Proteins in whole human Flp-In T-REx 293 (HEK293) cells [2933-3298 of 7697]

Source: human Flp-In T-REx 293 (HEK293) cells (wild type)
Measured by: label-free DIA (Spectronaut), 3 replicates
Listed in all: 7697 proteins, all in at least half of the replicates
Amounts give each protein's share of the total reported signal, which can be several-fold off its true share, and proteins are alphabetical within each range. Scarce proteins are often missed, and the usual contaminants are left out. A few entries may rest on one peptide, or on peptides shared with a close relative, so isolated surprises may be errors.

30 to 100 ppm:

| Gene | Protein id | Name |
| --- | --- | --- |
| AAMDC | Q9H7C9 | Mth938 domain-containing protein |
| ACAD11 | Q709F0 | Acyl-CoA dehydrogenase family member 11 |
| ADNP | Q9H2P0 | Activity-dependent neuroprotector homeobox protein |
| ADPGK | Q9BRR6 | ADP-dependent glucokinase |
| AFG2A | Q8NB90 | ATPase family gene 2 protein homolog A |
| AFG2B | Q9BVQ7 | ATPase family gene 2 protein homolog B |
| AGO1 | Q9UL18 | Protein argonaute-1 |
| AGPAT1 | Q99943 | 1-acyl-sn-glycerol-3-phosphate acyltransferase alpha |
| AGPAT3 | Q9NRZ7 | 1-acyl-sn-glycerol-3-phosphate acyltransferase gamma |
| AGPAT5 | Q9NUQ2 | 1-acyl-sn-glycerol-3-phosphate acyltransferase epsilon |
| AHCTF1 | Q8WYP5 | Protein ELYS |
| AKAP8 | O43823 | A-kinase anchor protein 8 |
| ALCAM | Q13740 | CD166 antigen |
| ALG3 | Q92685 | Dol-P-Man:Man(5)GlcNAc(2)-PP-Dol alpha-1,3-mannosyltransferase |
| ALG6 | Q9Y672 | Dolichyl pyrophosphate Man9GlcNAc2 alpha-1,3-glucosyltransferase |
| ALG8 | Q9BVK2 | Dolichyl pyrophosphate Glc1Man9GlcNAc2 alpha-1,3-glucosyltransferase |
| ALG9 | Q9H6U8 | Alpha-1,2-mannosyltransferase ALG9 |
| ANAPC2 | Q9UJX6 | Anaphase-promoting complex subunit 2 |
| ANAPC5 | Q9UJX4 | Anaphase-promoting complex subunit 5 |
| ANKHD1 | Q8IWZ3 | Ankyrin repeat and KH domain-containing protein 1 |
| ANXA4 | P09525 | Annexin A4 |
| APP | P05067 | Amyloid-beta precursor protein |
| ARHGEF1 | Q92888 | Rho guanine nucleotide exchange factor 1 |
| ARL8A | Q96BM9 | ADP-ribosylation factor-like protein 8A |
| ASRGL1 | Q7L266 | Isoaspartyl peptidase/L-asparaginase |
| ATG4B | Q9Y4P1 | Cysteine protease ATG4B |
| ATG7 | O95352 | Ubiquitin-like modifier-activating enzyme ATG7 |
| ATP11C | Q8NB49 | Phospholipid-transporting ATPase IG |
| ATP5MJ | P56378 | ATP synthase F(0) complex subunit j, mitochondrial |
| B2M | P61769 | Beta-2-microglobulin |
| B3GALT6 | Q96L58 | Beta-1,3-galactosyltransferase 6 |
| BABAM2 | Q9NXR7 | BRISC and BRCA1-A complex member 2 |
| BAIAP2 | Q9UQB8 | BAR/IMD domain-containing adapter protein 2 |
| BAIAP2L1 | Q9UHR4 | BAR/IMD domain-containing adapter protein 2-like 1 |
| BCKDHB | P21953 | 2-oxoisovalerate dehydrogenase subunit beta, mitochondrial |
| BIRC2 | Q13490 | Baculoviral IAP repeat-containing protein 2 |
| BRCC3 | P46736 | Lys-63-specific deubiquitinase BRCC36 |
| BRD3 | Q15059 | Bromodomain-containing protein 3 |
| BRD8 | Q9H0E9 | Bromodomain-containing protein 8 |
| BROX | Q5VW32 | BRO1 domain-containing protein BROX |
| BRWD3 | Q6RI45 | Bromodomain and WD repeat-containing protein 3 |
| C2CD5 | Q86YS7 | C2 domain-containing protein 5 |
| CALM1/CALM2/CALM3 | P0DP23 | Calmodulin-1 |
| CAMK1 | Q14012 | Calcium/calmodulin-dependent protein kinase type 1 |
| CARHSP1 | Q9Y2V2 | Calcium-regulated heat-stable protein 1 |
| CASK | O14936 | Peripheral plasma membrane protein CASK |
| CBR3 | O75828 | Carbonyl reductase [NADPH] 3 |
| CCDC25 | Q86WR0 | Coiled-coil domain-containing protein 25 |
| CCS | O14618 | Copper chaperone for superoxide dismutase |
| CDKN2AIP | Q9NXV6 | CDKN2A-interacting protein |
| CENPE | Q02224 | Centromere-associated protein E |
| CENPH | Q9H3R5 | Centromere protein H |
| CEP170 | Q5SW79 | Centrosomal protein of 170 kDa |
| CERS2 | Q96G23 | Ceramide synthase 2 |
| CERT1 | Q9Y5P4 | Ceramide transfer protein |
| CFAP36 | Q96G28 | Cilia- and flagella-associated protein 36 |
| CGGBP1 | Q9UFW8 | CGG triplet repeat-binding protein 1 |
| CGN | Q9P2M7 | Cingulin |
| CHCHD7 | Q9BUK0 | Coiled-coil-helix-coiled-coil-helix domain-containing protein 7 |
| CHD2 | O14647 | Chromodomain-helicase-DNA-binding protein 2 |
| CHD7 | Q9P2D1 | Chromodomain-helicase-DNA-binding protein 7 |
| CHEK1 | O14757 | Serine/threonine-protein kinase Chk1 |
| CHERP | Q8IWX8 | Calcium homeostasis endoplasmic reticulum protein |
| CHMP7 | Q8WUX9 | Charged multivesicular body protein 7 |
| CHP1 | Q99653 | Calcineurin B homologous protein 1 |
| CHRAC1 | Q9NRG0 | Chromatin accessibility complex protein 1 |
| CLIP1 | P30622 | CAP-Gly domain-containing linker protein 1 |
| CLP1 | Q92989 | Polyribonucleotide 5'-hydroxyl-kinase Clp1 |
| CLPB | Q9H078 | Mitochondrial disaggregase |
| CMTR1 | Q8N1G2 | Cap-specific mRNA (nucleoside-2'-O-)-methyltransferase 1 |
| COX6B1 | P14854 | Cytochrome c oxidase subunit 6B1 |
| CRMP1 | Q14194 | Dihydropyrimidinase-related protein 1 |
| CROCC | Q5TZA2 | Rootletin |
| CRTAP | O75718 | Cartilage-associated protein |
| CTH | P32929 | Cystathionine gamma-lyase |
| CTU2 | Q2VPK5 | Cytoplasmic tRNA 2-thiolation protein 2 |
| CUL7 | Q14999 | Cullin-7 |
| CYB5R1 | Q9UHQ9 | NADH-cytochrome b5 reductase 1 |
| CYBA | P13498 | Cytochrome b-245 light chain |
| DBR1 | Q9UK59 | Lariat debranching enzyme |
| DCAF1 | Q9Y4B6 | DDB1- and CUL4-associated factor 1 |
| DCLK1 | O15075 | Serine/threonine-protein kinase DCLK1 |
| DCTD | P32321 | Deoxycytidylate deaminase |
| DDX19A | Q9NUU7 | ATP-dependent RNA helicase DDX19A |
| DDX55 | Q8NHQ9 | ATP-dependent RNA helicase DDX55 |
| DFFB | O76075 | DNA fragmentation factor subunit beta |
| DHRS4 | Q9BTZ2 | Dehydrogenase/reductase SDR family member 4 |
| DIDO1 | Q9BTC0 | Death-inducer obliterator 1 |
| DIP2B | Q9P265 | Disco-interacting protein 2 homolog B |
| DNAJB4 | Q9UDY4 | DnaJ homolog subfamily B member 4 |
| DNAJB6 | O75190 | DnaJ homolog subfamily B member 6 |
| DYNC2LI1 | Q8TCX1 | Cytoplasmic dynein 2 light intermediate chain 1 |
| ECI1 | P42126 | Enoyl-CoA delta isomerase 1, mitochondrial |
| EI24 | O14681 | Etoposide-induced protein 2.4 homolog |
| EIF1AD | Q8N9N8 | Probable RNA-binding protein EIF1AD |
| ELAVL2 | Q12926 | ELAV-like protein 2 |
| ELMOD2 | Q8IZ81 | ELMO domain-containing protein 2 |
| ENSA | O43768 | Alpha-endosulfine |
| EPHA2 | P29317 | Ephrin type-A receptor 2 |
| ERCC6L | Q2NKX8 | DNA excision repair protein ERCC-6-like |
| ERGIC3 | Q9Y282 | Endoplasmic reticulum-Golgi intermediate compartment protein 3 |
| ERMP1 | Q7Z2K6 | Endoplasmic reticulum metallopeptidase 1 |
| ESF1 | Q9H501 | ESF1 homolog |
| EXOC2 | Q96KP1 | Exocyst complex component 2 |
| EXOC5 | O00471 | Exocyst complex component 5 |
| EXOC6 | Q8TAG9 | Exocyst complex component 6 |
| EXOC7 | Q9UPT5 | Exocyst complex component 7 |
| EXOSC3 | Q9NQT5 | Exosome complex component RRP40 |
| EZH2 | Q15910 | Histone-lysine N-methyltransferase EZH2 |
| FAM98C | Q17RN3 | Protein FAM98C |
| FAR1 | Q8WVX9 | Fatty acyl-CoA reductase 1 |
| FASTKD5 | Q7L8L6 | FAST kinase domain-containing protein 5, mitochondrial |
| FBXO9 | Q9UK97 | F-box only protein 9 |
| FBXW11 | Q9UKB1 | F-box/WD repeat-containing protein 11 |
| FHOD1 | Q9Y613 | FH1/FH2 domain-containing protein 1 |
| FIBP | O43427 | Acidic fibroblast growth factor intracellular-binding protein |
| FLOT1 | O75955 | Flotillin-1 |
| FOXK2 | Q01167 | Forkhead box protein K2 |
| FSAF1 | Q8NDD1 | 40S small subunit processome assembly factor 1 |
| FSD1 | Q9BTV5 | Fibronectin type III and SPRY domain-containing protein 1 |
| GEMIN6 | Q8WXD5 | Gem-associated protein 6 |
| GET4 | Q7L5D6 | Golgi to ER traffic protein 4 homolog |
| GFUS | Q13630 | GDP-L-fucose synthase |
| GIGYF2 | Q6Y7W6 | GRB10-interacting GYF protein 2 |
| GINS1 | Q14691 | DNA replication complex GINS protein PSF1 |
| GLB1 | P16278 | Beta-galactosidase |
| GLRX5 | Q86SX6 | Glutaredoxin-related protein 5, mitochondrial |
| GMNN | O75496 | Geminin |
| GNE | Q9Y223 | Bifunctional UDP-N-acetylglucosamine 2-epimerase/N-acetylmannosamine kinase |
| GOLM1 | Q8NBJ4 | Golgi membrane protein 1 |
| GOLPH3 | Q9H4A6 | Golgi phosphoprotein 3 |
| GPCPD1 | Q9NPB8 | Glycerophosphocholine phosphodiesterase GPCPD1 |
| GPN1 | Q9HCN4 | GPN-loop GTPase 1 |
| GPX4 | P36969 | Phospholipid hydroperoxide glutathione peroxidase GPX4 |
| GRK2 | P25098 | Beta-adrenergic receptor kinase 1 |
| GRPEL2 | Q8TAA5 | GrpE protein homolog 2, mitochondrial |
| GTPBP10 | A4D1E9 | GTP-binding protein 10 |
| HACL1 | Q9UJ83 | 2-hydroxyacyl-CoA lyase 1 |
| HECTD3 | Q5T447 | E3 ubiquitin-protein ligase HECTD3 |
| HLTF | Q14527 | Helicase-like transcription factor |
| HMGN3 | Q15651 | High mobility group nucleosome-binding domain-containing protein 3 |
| HSDL1 | Q3SXM5 | Inactive hydroxysteroid dehydrogenase-like protein 1 |
| IAH1 | Q2TAA2 | Isoamyl acetate-hydrolyzing esterase 1 homolog |
| ICMT | O60725 | Protein-S-isoprenylcysteine O-methyltransferase |
| IKBKG | Q9Y6K9 | NF-kappa-B essential modulator |
| INTS1 | Q8N201 | Integrator complex subunit 1 |
| INTS11 | Q5TA45 | Integrator complex subunit 11 |
| INTS9 | Q9NV88 | Integrator complex subunit 9 |
| IRAK1 | P51617 | Interleukin-1 receptor-associated kinase 1 |
| JAK1 | P23458 | Tyrosine-protein kinase JAK1 |
| KGD4 | P82909 | Alpha-ketoglutarate dehydrogenase component 4 |
| KIF22 | Q14807 | Kinesin-like protein KIF22 |
| KIF4A | O95239 | Chromosome-associated kinesin KIF4A |
| KPNA5 | O15131 | Importin subunit alpha-6 |
| KTN1 | Q86UP2 | Kinectin |
| LAMTOR4 | Q0VGL1 | Ragulator complex protein LAMTOR4 |
| LCMT1 | Q9UIC8 | Leucine carboxyl methyltransferase 1 |
| LCMT2 | O60294 | tRNA wybutosine-synthesizing protein 4 |
| LIN7A | O14910 | Protein lin-7 homolog A |
| LMAN2L | Q9H0V9 | VIP36-like protein |
| LYRM2 | Q9NU23 | LYR motif-containing protein 2 |
| MACROD1 | Q9BQ69 | ADP-ribose glycohydrolase MACROD1 |
| MAIP1 | Q8WWC4 | m-AAA protease-interacting protein 1, mitochondrial |
| MAN2B1 | O00754 | Lysosomal alpha-mannosidase |
| MAP2K3 | P46734 | Dual specificity mitogen-activated protein kinase kinase 3 |
| MAP2K4 | P45985 | Dual specificity mitogen-activated protein kinase kinase 4 |
| MAPRE3 | Q9UPY8 | Microtubule-associated protein RP/EB family member 3 |
| MARK3 | P27448 | MAP/microtubule affinity-regulating kinase 3 |
| MCM3AP | O60318 | Germinal-center associated nuclear protein |
| MED23 | Q9ULK4 | Mediator of RNA polymerase II transcription subunit 23 |
| MEN1 | O00255 | Menin |
| MET | P08581 | Hepatocyte growth factor receptor |
| METTL16 | Q86W50 | RNA N(6)-adenosine-methyltransferase METTL16 |
| METTL17 | Q9H7H0 | Ribosome assembly protein METTL17, mitochondrial |
| MGA | Q8IWI9 | MAX gene-associated protein |
| MIA3 | Q5JRA6 | Transport and Golgi organization protein 1 homolog |
| MINPP1 | Q9UNW1 | Multiple inositol polyphosphate phosphatase 1 |
| MOCS2 | O96007 | Molybdopterin synthase catalytic subunit |
| MPRIP | Q6WCQ1 | Myosin phosphatase Rho-interacting protein |
| MRPL15 | Q9P015 | Large ribosomal subunit protein uL15m |
| MRPL17 | Q9NRX2 | Large ribosomal subunit protein bL17m |
| MRPL3 | P09001 | Large ribosomal subunit protein uL3m |
| MRPL35 | Q9NZE8 | Large ribosomal subunit protein bL35m |
| MRPL4 | Q9BYD3 | Large ribosomal subunit protein uL4m |
| MRPL40 | Q9NQ50 | Large ribosomal subunit protein mL40 |
| MRPS12 | O15235 | Small ribosomal subunit protein uS12m |
| MRPS16 | Q9Y3D3 | Small ribosomal subunit protein bS16m |
| MRPS18B | Q9Y676 | Small ribosomal subunit protein mS40 |
| MRPS18C | Q9Y3D5 | Small ribosomal subunit protein bS18m |
| MRPS24 | Q96EL2 | Small ribosomal subunit protein uS3m |
| MRPS5 | P82675 | Small ribosomal subunit protein uS5m |
| MT-CO1 | P00395 | Cytochrome c oxidase subunit 1 |
| MTHFS | P49914 | 5-formyltetrahydrofolate cyclo-ligase |
| MTMR2 | Q13614 | Phosphatidylinositol-3,5-bisphosphate 3-phosphatase MTMR2 |
| MTR | Q99707 | Methionine synthase |
| MTRR | Q9UBK8 | Methionine synthase reductase |
| MUS81 | Q96NY9 | Structure-specific endonuclease subunit MUS81 |
| MVD | P53602 | Diphosphomevalonate decarboxylase |
| MYO1E | Q12965 | Unconventional myosin-Ie |
| MYSM1 | Q5VVJ2 | Deubiquitinase MYSM1 |
| NAA35 | Q5VZE5 | N-alpha-acetyltransferase 35, NatC auxiliary subunit |
| NAGLU | P54802 | Alpha-N-acetylglucosaminidase |
| NAT14 | Q8WUY8 | Probable N-acetyltransferase 14 |
| NDC1 | Q9BTX1 | Nucleoporin NDC1 |
| NDC80 | O14777 | Kinetochore protein NDC80 homolog |
| NDUFA5 | Q16718 | NADH dehydrogenase [ubiquinone] 1 alpha subcomplex subunit 5 |
| NEDD4L | Q96PU5 | E3 ubiquitin-protein ligase NEDD4-like |
| NELFB | Q8WX92 | Negative elongation factor B |
| NEMF | O60524 | Ribosome quality control complex subunit NEMF |
| NFXL1 | Q6ZNB6 | NF-X1-type zinc finger protein NFXL1 |
| NIBAN2 | Q96TA1 | Protein Niban 2 |
| NKAP | Q8N5F7 | NF-kappa-B-activating protein |
| NOL12 | Q9UGY1 | Nucleolar protein 12 |
| NOP10 | Q9NPE3 | H/ACA ribonucleoprotein complex subunit 3 |
| NOP9 | Q86U38 | Nucleolar protein 9 |
| NPTN | Q9Y639 | Neuroplastin |
| NRF1 | Q16656 | Nuclear respiratory factor 1 |
| NRM | Q8IXM6 | Nurim |
| NSUN5 | Q96P11 | 28S rRNA (cytosine-C(5))-methyltransferase |
| NT5C3B | Q969T7 | 7-methylguanosine phosphate-specific 5'-nucleotidase |
| NUBPL | Q8TB37 | Iron-sulfur cluster transfer protein NUBPL |
| NUCB2 | P80303 | Nucleobindin-2 |
| NUP58 | Q9BVL2 | Nucleoporin p58/p45 |
| OCLN | Q16625 | Occludin |
| OCRL | Q01968 | Inositol polyphosphate 5-phosphatase OCRL |
| PAK1 | Q13153 | Serine/threonine-protein kinase PAK 1 |
| PARG | Q86W56 | Poly(ADP-ribose) glycohydrolase |
| PAXX | Q9BUH6 | Protein PAXX |
| PDIA5 | Q14554 | Protein disulfide-isomerase A5 |
| PDK1 | Q15118 | [Pyruvate dehydrogenase (acetyl-transferring)] kinase isozyme 1, mitochondrial |
| PDK3 | Q15120 | [Pyruvate dehydrogenase (acetyl-transferring)] kinase isozyme 3, mitochondrial |
| PEX10 | O60683 | Peroxisome biogenesis factor 10 |
| PGM2L1 | Q6PCE3 | Glucose 1,6-bisphosphate synthase |
| PHKG2 | P15735 | Phosphorylase b kinase gamma catalytic chain, liver/testis isoform |
| PI4K2A | Q9BTU6 | Phosphatidylinositol 4-kinase type 2-alpha |
| PIGK | Q92643 | GPI-anchor transamidase |
| PIGU | Q9H490 | GPI-anchor transamidase component PIGU |
| PIK3C2A | O00443 | Phosphatidylinositol 4-phosphate 3-kinase C2 domain-containing subunit alpha |
| PLBD2 | Q8NHP8 | Putative phospholipase B-like 2 |
| PLIN3 | O60664 | Perilipin-3 |
| PLOD2 | O00469 | Procollagen-lysine,2-oxoglutarate 5-dioxygenase 2 |
| PLOD3 | O60568 | Multifunctional procollagen lysine hydroxylase and glycosyltransferase LH3 |
| PNKP | Q96T60 | Bifunctional polynucleotide phosphatase/kinase |
| POLR3F | Q9H1D9 | DNA-directed RNA polymerase III subunit RPC6 |
| PPFIBP1 | Q86W92 | Liprin-beta-1 |
| PPIC | P45877 | Peptidyl-prolyl cis-trans isomerase C |
| PPP1R8 | Q12972 | Nuclear inhibitor of protein phosphatase 1 |
| PPP2R5A | Q15172 | Serine/threonine-protein phosphatase 2A 56 kDa regulatory subunit alpha isoform |
| PPP6R1 | Q9UPN7 | Serine/threonine-protein phosphatase 6 regulatory subunit 1 |
| PTCD1 | O75127 | Pentatricopeptide repeat-containing protein 1, mitochondrial |
| PTPN13 | Q12923 | Tyrosine-protein phosphatase non-receptor type 13 |
| PUM2 | Q8TB72 | Pumilio homolog 2 |
| PWWP2A | Q96N64 | PWWP domain-containing protein 2A |
| RABAC1 | Q9UI14 | Prenylated Rab acceptor protein 1 |
| RAD18 | Q9NS91 | E3 ubiquitin-protein ligase RAD18 |
| RAF1 | P04049 | RAF proto-oncogene serine/threonine-protein kinase |
| RALA | P11233 | Ras-related protein Ral-A |
| RALGAPA1 | Q6GYQ0 | Ral GTPase-activating protein subunit alpha-1 |
| RANBP3 | Q9H6Z4 | Ran-binding protein 3 |
| RB1 | P06400 | Retinoblastoma-associated protein |
| RBBP6 | Q7Z6E9 | E3 ubiquitin-protein ligase RBBP6 |
| RCOR3 | Q9P2K3 | REST corepressor 3 |
| REEP3 | Q6NUK4 | Receptor expression-enhancing protein 3 |
| RETREG3 | Q86VR2 | Reticulophagy regulator 3 |
| RFT1 | Q96AA3 | Man(5)GlcNAc(2)-PP-dolichol translocation protein RFT1 |
| RHOG | P84095 | Rho-related GTP-binding protein RhoG |
| RIOK1 | Q9BRS2 | Serine/threonine-protein kinase RIO1 |
| RMND1 | Q9NWS8 | Required for meiotic nuclear division protein 1 homolog |
| RP2 | O75695 | Protein XRP2 |
| RPAP1 | Q9BWH6 | RNA polymerase II-associated protein 1 |
| RPRD2 | Q5VT52 | Regulation of nuclear pre-mRNA domain-containing protein 2 |
| RPS6KB2 | Q9UBS0 | Ribosomal protein S6 kinase beta-2 |
| RRAGA | Q7L523 | Ras-related GTP-binding protein A |
| RRM2B | Q7LG56 | Ribonucleoside-diphosphate reductase subunit M2 B |
| RRP8 | O43159 | Ribosomal RNA-processing protein 8 |
| RUFY1 | Q96T51 | RUN and FYVE domain-containing protein 1 |
| SAMTOR | Q1RMZ1 | S-adenosylmethionine sensor upstream of mTORC1 |
| SCAF8 | Q9UPN6 | SR-related and CTD-associated factor 8 |
| SCCPDH | Q8NBX0 | Saccharopine dehydrogenase-like oxidoreductase |
| SCLY | Q96I15 | Selenocysteine lyase |
| SEC16A | O15027 | Protein transport protein Sec16A |
| SENP3 | Q9H4L4 | Sentrin-specific protease 3 |
| SETD7 | Q8WTS6 | Histone-lysine N-methyltransferase SETD7 |
| SFXN4 | Q6P4A7 | Sideroflexin-4 |
| SGSH | P51688 | N-sulphoglucosamine sulphohydrolase |
| SHMT1 | P34896 | Serine hydroxymethyltransferase, cytosolic |
| SHTN1 | A0MZ66 | Shootin-1 |
| SIRT2 | Q8IXJ6 | NAD-dependent protein deacetylase sirtuin-2 |
| SLC25A17 | O43808 | Peroxisomal membrane protein PMP34 |
| SLC25A22 | Q9H936 | Mitochondrial glutamate carrier 1 |
| SLC38A1 | Q9H2H9 | Sodium-coupled neutral amino acid symporter 1 |
| SLC7A1 | P30825 | High affinity cationic amino acid transporter 1 |
| SMAD4 | Q13485 | Mothers against decapentaplegic homolog 4 |
| SMARCD1 | Q96GM5 | SWI/SNF-related matrix-associated actin-dependent regulator of chromatin subfamily D member 1 |
| SMARCD2 | Q92925 | SWI/SNF-related matrix-associated actin-dependent regulator of chromatin subfamily D member 2 |
| SMC6 | Q96SB8 | Structural maintenance of chromosomes protein 6 |
| SMG1 | Q96Q15 | Serine/threonine-protein kinase SMG1 |
| SPECC1L | Q69YQ0 | Cytospin-A |
| SPTLC2 | O15270 | Serine palmitoyltransferase 2 |
| SRBD1 | Q8N5C6 | S1 RNA-binding domain-containing protein 1 |
| SRSF10 | O75494 | Serine/arginine-rich splicing factor 10 |
| STAM | Q92783 | Signal transducing adapter molecule 1 |
| STEEP1 | Q9H5V9 | STING ER exit protein |
| STK35 | Q8TDR2 | Serine/threonine-protein kinase 35 |
| STK38L | Q9Y2H1 | Serine/threonine-protein kinase 38-like |
| STRBP | Q96SI9 | Spermatid perinuclear RNA-binding protein |
| SUDS3 | Q9H7L9 | Sin3 histone deacetylase corepressor complex component SDS3 |
| SUMF2 | Q8NBJ7 | Inactive C-alpha-formylglycine-generating enzyme 2 |
| SYNE2 | Q8WXH0 | Nesprin-2 |
| TAF9B | Q9HBM6 | Transcription initiation factor TFIID subunit 9B |
| TBL1X | O60907 | F-box-like/WD repeat-containing protein TBL1X |
| TBL2 | Q9Y4P3 | Transducin beta-like protein 2 |
| TDP2 | O95551 | Tyrosyl-DNA phosphodiesterase 2 |
| THAP4 | Q8WY91 | Peroxynitrite isomerase THAP4 |
| TJP2 | Q9UDY2 | Tight junction protein 2 |
| TMED4 | Q7Z7H5 | Transmembrane emp24 domain-containing protein 4 |
| TMEM109 | Q9BVC6 | Voltage-gated monoatomic cation channel TMEM109 |
| TMEM201 | Q5SNT2 | Transmembrane protein 201 |
| TMEM259 | Q4ZIN3 | Membralin |
| TMEM263 | Q8WUH6 | Transmembrane protein 263 |
| TMT1A | Q9H8H3 | Thiol S-methyltransferase TMT1A |
| TOM1L1 | O75674 | TOM1-like protein 1 |
| TOX4 | O94842 | TOX high mobility group box family member 4 |
| TPX2 | Q9ULW0 | Targeting protein for Xklp2 |
| TRAPPC13 | A5PLN9 | Trafficking protein particle complex subunit 13 |
| TRIM27 | P14373 | Zinc finger protein RFP |
| TRIM33 | Q9UPN9 | E3 ubiquitin-protein ligase TRIM33 |
| TRIR | Q9BQ61 | Telomerase RNA component interacting RNase |
| TSC2 | P49815 | Tuberin |
| TSG101 | Q99816 | Tumor susceptibility gene 101 protein |
| TSR3 | Q9UJK0 | 18S rRNA aminocarboxypropyltransferase |
| TSSC4 | Q9Y5U2 | U5 small nuclear ribonucleoprotein TSSC4 |
| TUB | P50607 | Tubby protein homolog |
| TXNL4A | P83876 | Thioredoxin-like protein 4A |
| UBAP2 | Q5T6F2 | Ubiquitin-associated protein 2 |
| UBE2G2 | P60604 | Ubiquitin-conjugating enzyme E2 G2 |
| UBE3A | Q05086 | Ubiquitin-protein ligase E3A |
| UBE4B | O95155 | Ubiquitin conjugation factor E4 B |
| UBL5 | Q9BZL1 | Ubiquitin-like protein 5 |
| UGGT2 | Q9NYU1 | UDP-glucose:glycoprotein glucosyltransferase 2 |
| UPF2 | Q9HAU5 | Regulator of nonsense transcripts 2 |
| UQCR10 | Q9UDW1 | Cytochrome b-c1 complex subunit 9 |
| URI1 | O94763 | Unconventional prefoldin RPB5 interactor 1 |
| USP46 | P62068 | Ubiquitin carboxyl-terminal hydrolase 46 |
| USP8 | P40818 | Ubiquitin carboxyl-terminal hydrolase 8 |
| VAV2 | P52735 | Guanine nucleotide exchange factor VAV2 |
| VIRMA | Q69YN4 | Protein virilizer homolog |
| VMP1 | Q96GC9 | Vacuole membrane protein 1 |
| VPS18 | Q9P253 | Vacuolar protein sorting-associated protein 18 homolog |
| VPS35L | Q7Z3J2 | VPS35 endosomal protein-sorting factor-like |
| WAPL | Q7Z5K2 | Wings apart-like protein homolog |
| WASF2 | Q9Y6W5 | Actin-binding protein WASF2 |
| WASHC5 | Q12768 | WASH complex subunit 5 |
| WDR11 | Q9BZH6 | WD repeat-containing protein 11 |
| WDR7 | Q9Y4E6 | WD repeat-containing protein 7 |
| WIZ | O95785 | Protein Wiz |
| XPO4 | Q9C0E2 | Exportin-4 |
| YARS2 | Q9Y2Z4 | Tyrosine--tRNA ligase, mitochondrial |
| ZC3H14 | Q6PJT7 | Zinc finger CCCH domain-containing protein 14 |
| ZC3H7B | Q9UGR2 | Zinc finger CCCH domain-containing protein 7B |
| ZCCHC4 | Q9H5U6 | rRNA N(6)-adenosine-methyltransferase ZCCHC4 |
| ZFPL1 | O95159 | Zinc finger protein-like 1 |
| ZIC2 | O95409 | Zinc finger protein ZIC 2 |
| ZNF579 | Q8NAF0 | Zinc finger protein 579 |
| ZNG1B | Q8IUF1 | Zinc-regulated GTPase metalloprotein activator 1B |
| ZNHIT3 | Q15649 | Zinc finger HIT domain-containing protein 3 |